trmt5 – tRNA (guanine(37)-N(1))-methyltransferase, Danio rerio

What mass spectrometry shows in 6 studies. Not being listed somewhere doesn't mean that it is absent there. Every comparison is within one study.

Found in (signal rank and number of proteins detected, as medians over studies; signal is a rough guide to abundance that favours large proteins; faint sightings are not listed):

* sperm  #1400 of 4700 (1 study)
* liver  #2700 of 5200 (1 study)
* PAC2 cells  #3800 of 6400 (1 study)
* embryo  #4100 of 7700 (1 study)
* larva  #3700 of 6000 (1 study)
* larval trunk  #4100 of 6800 (1 study)